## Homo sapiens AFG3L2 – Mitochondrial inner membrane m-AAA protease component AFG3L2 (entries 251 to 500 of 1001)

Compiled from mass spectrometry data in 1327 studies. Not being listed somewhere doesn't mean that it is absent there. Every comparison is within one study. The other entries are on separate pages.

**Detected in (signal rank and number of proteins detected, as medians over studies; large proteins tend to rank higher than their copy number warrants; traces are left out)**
LX-2 cells [#1100 of 7300 (2 studies, 690 to 1500)]
MM6 cells [#980 of 5900 (1 study)]
SK-N-SH cells (Homo sapiens with Severe acute respiratory syndrome coronavirus 2) [#880 of 4600 (1 study)]
Ishikawa cells [#950 of 5400 (2 studies, 400 to 1500)]
fibroblasts [#1100 of 6800 (5 studies, 980 to 2100)]
Caco-2 cells [#940 of 5200 (5 studies, 550 to 1700)]
brainstem [#830 of 4000 (1 study)]
C3A cells [#770 of 3400 (1 study)]
SK-MEL-2 cells [#1100 of 6600 (1 study)]
right atrial appendage [#820 of 3900 (1 study)]
pancreatic β-like cell spheroids [#640 of 2400 (1 study)]
AC16 cells (Homo sapiens with Severe acute respiratory syndrome coronavirus 2) [#870 of 4400 (1 study)]
AsPC-1 cells [#890 of 4600 (2 studies, 750 to 1000)]
Ewing sarcoma cells [#1100 of 7300 (1 study)]
MCF10A cells [#990 of 5600 (9 studies, middle half 870 to 1100)]
peripheral blood leukemia cells [#990 of 5600 (3 studies, 980 to 1200)]
imBMEP-A cells [#780 of 3500 (1 study)]
HCT116 cells [#970 of 5400 (32 studies, middle half 720 to 1300)]
colon organoids [#980 of 5400 (2 studies, 620 to 1300)]
HLE-B3 cells [#910 of 4600 (1 study)]
thyroid gland [#840 of 4000 (3 studies, 820 to 1200)]
HEL92.1.7 cells [#1000 of 5800 (1 study)]
EA.hy926 cells [#1200 of 7900 (2 studies, 750 to 1600)]
mobilized peripheral blood CD34+ cells [#1200 of 8300 (1 study)]
2-cell embryo [#1000 of 6100 (1 study)]
esophagus [#910 of 4600 (4 studies, 170 to 1300)]
Mono-Mac-6 cells [#1000 of 6000 (1 study)]
occipital cortex [#830 of 3800 (1 study)]
trophectoderm-like cells [#1300 of 8600 (1 study)]
SW1463 cells [#1300 of 8600 (1 study)]
patient-derived tumoroids [#1100 of 6600 (1 study)]
RD cells [#1200 of 7700 (2 studies, 510 to 1900)]
hepatocytes [#810 of 3500 (7 studies, 480 to 1200)]
DU145 cells [#1100 of 6200 (2 studies, 900 to 1300)]
bone marrow plasma cells [#960 of 4900 (2 studies, 730 to 1200)]
skull [#890 of 4200 (2 studies, 380 to 1400)]
leukemic stem/progenitor cells [#1200 of 7800 (1 study)]
THP-1 cells (Homo sapiens with Semliki Forest virus) [#970 of 4900 (1 study)]
enteroids [#1100 of 6300 (1 study)]
blastocyst [#1000 of 5800 (1 study)]
primary hepatocytes [#1000 of 5400 (2 studies, 930 to 1100)]
RT-112 cells [#700 of 2600 (1 study)]
breast tumor [#920 of 4400 (6 studies, 470 to 1500)]
prostate cancer cells [#1200 of 7100 (3 studies, 260 to 1300)]
CD4+ CAR-T cells [#1000 of 5100 (1 study)]
intestinal organoid monolayers (Homo sapiens with microbial community) [#1100 of 6300 (1 study)]
kidney [#760 of 3000 (9 studies, middle half 510 to 1200)]
pancreatic duct-like organoids [#1000 of 5200 (2 studies, 990 to 1000)]
HFE145 cells [#690 of 2400 (1 study)]
HepG2 cells [#1100 of 5800 (21 studies, middle half 940 to 1400)]
PNT1A cells [#1000 of 5300 (1 study)]
brain [#950 of 4500 (4 studies, 720 to 1100)]
nasal epithelium ALI culture (Homo sapiens with Severe acute respiratory syndrome coronavirus 2) [#930 of 4300 (1 study)]
22Rv1 cells [#1000 of 5100 (9 studies, middle half 840 to 1100)]
lymphoblastoid cells [#860 of 3600 (2 studies, 400 to 1300)]
SW480 and SW620 cells [#870 of 3700 (1 study)]
germinal vesicle oocytes [#1100 of 6000 (1 study)]
K562 cells [#1100 of 6000 (22 studies, middle half 950 to 1300)]
KM12SM cells [#1200 of 6700 (1 study)]
LM2 cells [#1200 of 7400 (1 study)]
HepAD38 cells [#960 of 4400 (1 study)]
SCaBER cells [#1100 of 5400 (1 study)]
cerebral organoids [#1100 of 5700 (8 studies, middle half 1000 to 1700)]
SCC13 cells [#960 of 4400 (1 study)]
NIH:OVCAR-3 cells [#1000 of 4900 (1 study)]
OECM-1 cells [#1200 of 6700 (1 study)]
colorectal adenoma [#1100 of 5200 (2 studies, 890 to 1200)]
colon mucosa [#900 of 3700 (4 studies, 870 to 1300)]
MOLT-4 cells [#1100 of 5600 (2 studies)]
BT-20 cells [#1100 of 6000 (2 studies, 530 to 1800)]
endometrium [#930 of 4000 (1 study)]
dentate gyrus [#1000 of 4900 (1 study)]
MNT-1 cells [#1100 of 5800 (2 studies)]
THP-1 macrophages [#1000 of 4800 (8 studies, middle half 990 to 1100)]
iPSC-derived neurons [#1200 of 6800 (6 studies, 560 to 1700)]
PC-3 cells [#1100 of 5800 (10 studies, middle half 980 to 1300)]
KM12L4a cells [#1100 of 5600 (1 study)]
iPSC-derived astrocytes (Homo sapiens with JC polyomavirus) [#1300 of 7600 (1 study)]
nasal epithelium ALI culture [#980 of 4300 (1 study)]
medulloblastoma [#1300 of 7700 (2 studies, 1100 to 1500)]
NB1 cells [#1400 of 8300 (2 studies, 700 to 2000)]
293T cells [#1100 of 5400 (2 studies, 680 to 1500)]
Burkitt lymphoma tumor [#1000 of 4900 (1 study)]
placenta barrier model [#1300 of 7000 (1 study)]
skeletal muscle [#700 of 2100 (16 studies, middle half 570 to 900)]
HepaRG cells [#710 of 2200 (3 studies, 480 to 940)]
HT-29 cells [#1300 of 7100 (6 studies, 510 to 1400)]
HSMM-C3 cells [#980 of 4100 (1 study)]
Huh7 cells [#1300 of 7200 (11 studies, middle half 460 to 1500)]
EOL-1 cells [#1200 of 5900 (1 study)]
CD4+CCR6+ T cells [#1100 of 5000 (1 study)]
umbilical vein endothelial cells [#1200 of 5900 (3 studies, 800 to 2800)]
peripheral blood AML blasts [#1100 of 5500 (1 study)]
intestinal epithelial cell monolayers [#1100 of 5500 (1 study)]
tubulointerstitium [#550 of 1300 (1 study)]
colon submucosa/wall [#850 of 3000 (1 study)]
iPSC-derived astrocytes [#1300 of 6800 (4 studies, 510 to 1600)]
DKFZ-BT40 cells [#1200 of 5600 (1 study)]
iPSC-derived myoblasts [#1200 of 5700 (1 study)]
fibroblasts (Homo sapiens with human cytomegalovirus) [#1300 of 6600 (1 study)]
HAP1 cells [#1300 of 7000 (12 studies, middle half 790 to 1700)]
HEK293 cells [#1200 of 5900 (47 studies, middle half 850 to 1700)]
liver [#1100 of 4700 (21 studies, middle half 780 to 1200)]
SGBS preadipocytes [#800 of 2600 (1 study)]
peripheral blood leukocytes [#1000 of 4100 (1 study)]
iPSC-derived microglia [#1100 of 4800 (4 studies, 690 to 1400)]
dermal microvascular endothelial cells [#1300 of 6700 (2 studies, 950 to 1600)]
ileum [#940 of 3500 (1 study)]
anterior lens capsule [#1200 of 5500 (1 study)]
pheochromocytoma cells [#960 of 3600 (1 study)]
HMy2.C1R cells [#1400 of 7700 (1 study)]
hepatic stellate cells [#1300 of 6400 (1 study)]
MM.1S cells [#1200 of 5600 (8 studies, middle half 720 to 2100)]
differentiated neurons [#910 of 3200 (1 study)]
limbal epithelial stem cells [#1000 of 4100 (1 study)]
iPSC-derived cortical neurons [#1200 of 5500 (2 studies, 590 to 1800)]
ARPE-19 cells [#1300 of 6600 (2 studies, 640 to 2000)]
HEK293T cells (Homo sapiens with Severe acute respiratory syndrome coronavirus 2) [#1200 of 5200 (1 study)]
colon [#1100 of 4300 (8 studies, middle half 900 to 1500)]
white matter [#970 of 3600 (3 studies, 430 to 1600)]
iPSC-derived dopaminergic neurons [#1500 of 8800 (1 study)]
OCI-AML3 cells [#1100 of 4300 (3 studies, 880 to 2000)]
vertebra bone marrow [#1200 of 5400 (1 study)]
LN-18 cells [#770 of 2300 (1 study)]
stem cell-derived islets [#1100 of 4700 (1 study)]
A431 cells [#1300 of 6200 (4 studies, 1100 to 1400)]
MCF-7 cells [#1100 of 4700 (27 studies, middle half 870 to 1500)]
H460 cells [#1100 of 4800 (2 studies, 930 to 1300)]
B-ALL cells [#700 of 1800 (1 study)]
MOLM-13 cells [#1400 of 7600 (2 studies, 900 to 1900)]
HFF-1 cells (Homo sapiens with Human betaherpesvirus 5) [#1200 of 5100 (1 study)]
KM12C cells [#1300 of 6800 (1 study)]
H9 embryonic stem cells [#1100 of 4600 (1 study)]
SW620 cells [#1300 of 6500 (5 studies, 760 to 2100)]
SUM159PT cells [#1200 of 5600 (5 studies, 320 to 3000)]
PL-21 cells [#1300 of 5700 (1 study)]
MFM223 and MDA-MB-231 cells [#1400 of 6900 (1 study)]
PSN1 cells [#1600 of 8900 (1 study)]
ovarian tumor [#1400 of 7300 (3 studies, 820 to 1700)]
EGI-1 cells [#1300 of 5800 (1 study)]
medulloblastoma tumor [#1500 of 8300 (1 study)]
H4 neuroglioma cells [#990 of 3500 (1 study)]
SK-BR-3 cells [#1300 of 5600 (3 studies, 400 to 2500)]
RD cells (Homo sapiens with Enterovirus A71) [#860 of 2600 (1 study)]
T24 cells [#1300 of 5700 (3 studies, 510 to 2100)]
skin mast cells [#920 of 2900 (1 study)]
KG-1a cells [#1300 of 6000 (1 study)]
pluripotent stem cells [#1300 of 5600 (1 study)]
LS174T cells [#1200 of 4700 (2 studies, 1000 to 1300)]
SET-2 cells [#1300 of 5900 (1 study)]
BLM cells [#1500 of 7700 (1 study)]
SW48 cells [#990 of 3400 (1 study)]
LPS141 cells [#1400 of 6600 (1 study)]
chronic lymphocytic leukemia cells [#1100 of 3800 (3 studies, 710 to 1200)]
OVSAHO cells [#1200 of 5000 (1 study)]
NCI-H2030 cells [#1300 of 5600 (2 studies, 1100 to 1500)]
pancreas [#1200 of 4500 (5 studies, 470 to 1300)]
UT-7 cells [#1300 of 5900 (1 study)]
colorectal cancer organoids [#1400 of 6200 (3 studies, 440 to 1900)]
exocrine pancreas [#1300 of 5800 (2 studies, 1300 to 1400)]
SF188 cells [#920 of 2800 (1 study)]
ascending colon [#840 of 2300 (1 study)]
sperm [#1200 of 4500 (6 studies, 780 to 1700)]
THP-1 cells [#1200 of 4400 (20 studies, middle half 970 to 1400)]
T-REx-293 cells [#1500 of 7100 (2 studies, 1400 to 1500)]
Jurkat cells [#1400 of 6500 (14 studies, middle half 1200 to 1600)]
granulosa cells [#1100 of 4000 (4 studies, 840 to 1400)]
Ramos cells [#1200 of 4500 (5 studies, 880 to 1700)]
NB4 cells [#1200 of 4900 (2 studies, 1000 to 1500)]
small intestine epithelium [#530 of 890 (1 study)]
OV81.2 cells [#1500 of 7200 (1 study)]
Hs 766T cells [#930 of 2700 (1 study)]
HFF-1 cells [#1500 of 7200 (2 studies, 1400 to 1600)]
SK-N-BE(2) cells [#1400 of 6600 (2 studies, 1400 to 1500)]
naive T cells [#1300 of 5400 (1 study)]
SW1990 cells [#1500 of 7000 (1 study)]
KURAMOCHI cells [#1300 of 5100 (1 study)]
DLD-1 cells [#1200 of 4200 (8 studies, middle half 910 to 1600)]
T cells [#1200 of 4200 (6 studies, 710 to 1900)]
HK-2 cells (Homo sapiens with Severe acute respiratory syndrome coronavirus 2) [#1200 of 4300 (1 study)]
A375 cells [#1400 of 6000 (13 studies, middle half 770 to 1600)]
adipose tissue mast cells [#980 of 3000 (1 study)]
brown adipocytes [#1000 of 3100 (1 study)]
Huh1 cells [#1400 of 5900 (2 studies, 1300 to 1500)]
U251 cells [#1300 of 5400 (3 studies, 1200 to 2200)]
head and neck squamous cell carcinoma tumor [#1700 of 9200 (1 study)]
low-grade serous ovarian cancer cells [#1100 of 3400 (1 study)]
CD34+ bone marrow cells [#1200 of 4100 (1 study)]
RPTEC/TERT1 cells [#1200 of 4000 (1 study)]
meibomian gland carcinoma cells [#1100 of 3800 (1 study)]
C1R cells [#880 of 2200 (1 study)]
A549 cells (Homo sapiens with Human adenovirus C serotype 5) [#1400 of 5600 (1 study)]
thoracic aorta [#1500 of 6800 (1 study)]
IGROV1 cells [#1300 of 5200 (1 study)]
HPNE cells [#1300 of 4900 (1 study)]
bone marrow stromal stem cells [#1100 of 3700 (1 study)]
HFFF-TERT fibroblasts (Homo sapiens with human cytomegalovirus) [#1400 of 5800 (1 study)]
EBC-1 cells [#1300 of 5000 (2 studies, 1000 to 1600)]
jejunal enteroids [#1500 of 6700 (1 study)]
epidermal keratinocytes [#1100 of 3400 (2 studies, 960 to 1200)]
neural stem cells [#1700 of 8400 (2 studies, 1600 to 1800)]
RERF-LC-KJ cells [#1100 of 3300 (1 study)]
A549 cells [#1500 of 6300 (28 studies, middle half 840 to 1800)]
liver metastasis [#1600 of 7000 (1 study)]
SH-SY5Y cells [#1600 of 7300 (14 studies, middle half 1100 to 1900)]
ABC-1 cells [#1100 of 3300 (1 study)]
LP-1 cells [#1700 of 8100 (1 study)]
glioblastoma primary cells [#1100 of 3200 (1 study)]
A-498 cells [#1600 of 7400 (1 study)]
medulla oblongata [#1000 of 2900 (1 study)]
U-87 MG cells [#1400 of 5200 (4 studies, 1200 to 1700)]
skin-derived mast cells [#1200 of 4100 (1 study)]
A2780 cells [#1600 of 7300 (3 studies, 1200 to 2200)]
cancer-associated fibroblasts [#1600 of 6700 (2 studies, 820 to 2300)]
hTERT RPE-1 cells [#1600 of 7100 (3 studies, 1100 to 3200)]
MDA-MB-231 cells [#1300 of 4600 (34 studies, middle half 940 to 1700)]
mesangial cells [#1600 of 6800 (1 study)]
hepatocyte spheroids [#1100 of 3200 (3 studies, 980 to 1100)]
AC16 cells [#1600 of 6500 (2 studies, 1400 to 1700)]
motor cortex [#1100 of 3000 (1 study)]
CD4+ T cells [#1400 of 5200 (4 studies, 460 to 2200)]
type 1 skeletal muscle fibers [#840 of 1900 (1 study)]
iPS cells [#1100 of 3400 (5 studies, 1000 to 2100)]
HFFF-TERT fibroblasts (Homo sapiens with Vaccinia virus) [#1600 of 6900 (2 studies, 1100 to 2100)]
telencephalic organoids [#1500 of 5900 (1 study)]
ERα-CALUX cells [#1300 of 4700 (1 study)]
intestine [#990 of 2600 (1 study)]
ReN-derived astrocytes [#940 of 2300 (1 study)]
HD-MB03 cells [#1300 of 4300 (2 studies)]
femoral artery [#1200 of 3600 (1 study)]
liver sinusoidal endothelial cells [#1600 of 6800 (1 study)]
astrocytes [#1400 of 4800 (2 studies, 590 to 2100)]
NCH82 cells [#1000 of 2600 (1 study)]
gastric tumor tissue immune cells [#800 of 1600 (1 study)]
DAOY cells [#1500 of 5900 (2 studies, 460 to 2600)]
glioblastoma cells [#1400 of 5000 (6 studies, 470 to 2900)]
terminal ileum [#780 of 1500 (1 study)]
iPSC-derived midbrain dopaminergic neurons [#1600 of 6800 (2 studies, 1300 to 1900)]
Capan-2 cells [#1400 of 4900 (1 study)]
pancreatic tumor [#1800 of 7600 (3 studies, 1100 to 2200)]
honeycomb cyst airway [#1200 of 3500 (1 study)]
NT2 cells [#1600 of 6100 (2 studies, 1500 to 1700)]
LM3 cells [#1500 of 5300 (1 study)]
prostate cancer organoids [#1700 of 7100 (1 study)]
dermal lymphatic endothelial cells [#1400 of 4600 (1 study)]
2102Ep cells [#1100 of 3200 (1 study)]
UM-UC-3 cells [#1300 of 4100 (2 studies)]
MelJuSo cells [#1400 of 5000 (2 studies, 860 to 2000)]
OCI cells [#1100 of 2900 (1 study)]
HEK293 Flp-In cells [#1900 of 8400 (1 study)]